mglA – Galactose/methyl galactoside import ATP-binding protein MglA in Vibrio cholerae

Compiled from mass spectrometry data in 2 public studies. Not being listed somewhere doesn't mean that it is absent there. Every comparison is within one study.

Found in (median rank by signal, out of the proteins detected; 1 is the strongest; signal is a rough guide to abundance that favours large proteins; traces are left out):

  cultured cells	rank 380 of 2200 (1 study)

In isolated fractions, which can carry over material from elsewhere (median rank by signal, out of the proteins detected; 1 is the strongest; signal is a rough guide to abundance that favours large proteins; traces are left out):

  cultured cells, membranes	rank 450 of 1700 (1 study)

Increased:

  luxO and hapR double knockout vs luxO knockout [Vibrio cholerae cells]: 1.6× (n=4)

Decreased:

  hapR complemented vs parent strain [Vibrio cholerae N16961 cells]: 1.6× (n=4)